Title: ptr2 Probable peptide transporter ptr2, Schizosaccharomyces pombe

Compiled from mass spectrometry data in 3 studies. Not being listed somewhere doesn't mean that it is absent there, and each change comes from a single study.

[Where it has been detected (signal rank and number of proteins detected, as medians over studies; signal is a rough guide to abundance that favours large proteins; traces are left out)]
- cultured cells | #640 of 1200 (1 study)

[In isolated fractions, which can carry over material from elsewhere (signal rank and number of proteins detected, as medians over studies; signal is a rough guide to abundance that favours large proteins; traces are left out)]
- cultured cells, culture medium | #380 of 2800 (1 study)

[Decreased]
- phosphate-free medium for 4 h vs before starvation [Schizosaccharomyces pombe whole-cell lysates]: 4.5-fold
- phosphate-free medium for 8 h vs before starvation [Schizosaccharomyces pombe whole-cell lysates]: 16-fold
- phosphate-free medium for 12 h vs before starvation [Schizosaccharomyces pombe whole-cell lysates]: 21-fold
- phosphate-free medium for 24 h vs before starvation [Schizosaccharomyces pombe whole-cell lysates]: 44-fold
- phosphate starvation for 12 h vs phosphate-replete medium [culture medium of Schizosaccharomyces pombe cells grown in defined synthetic medium for 12 h]: 2-fold (n=3)